## Gossypium hirsutum LOC107929953, glutathione transferase [A0A1U8LQY5]

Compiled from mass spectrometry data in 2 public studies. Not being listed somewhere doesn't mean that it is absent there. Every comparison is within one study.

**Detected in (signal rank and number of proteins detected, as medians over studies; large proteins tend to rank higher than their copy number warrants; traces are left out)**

* pollen, tetrad stage; rank 29 of 4400 (1 study)
* leaf; rank 43 of 3000 (1 study)
* anther; rank 52 of 3100 (1 study)
* pollen, binucleate microspore stage; rank 73 of 4500 (1 study)
* pollen, uninucleate microspore stage; rank 74 of 4400 (1 study)
* mature pollen; rank 130 of 4400 (1 study)
* pollen; rank 330 of 810 (1 study)